## Vibrio cholerae Lysophospholipase VolA (volA) [Q9KL83]

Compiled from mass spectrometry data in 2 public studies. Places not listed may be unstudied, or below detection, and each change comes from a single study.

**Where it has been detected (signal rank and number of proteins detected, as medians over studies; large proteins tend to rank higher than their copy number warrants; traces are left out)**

- cultured cells; rank 1000 of 2200 (1 study)

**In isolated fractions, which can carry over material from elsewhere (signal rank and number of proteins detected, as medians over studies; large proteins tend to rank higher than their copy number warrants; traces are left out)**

- cultured cells, membranes; rank 370 of 1700 (1 study)

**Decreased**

- rssP::kan mutant vs wild type — isolated membrane fraction of Vibrio cholerae N16961 grown in LB broth — 7.7x (n=2)
- rpoN knockout vs wild type — Vibrio cholerae cells — 1.4x (n=4)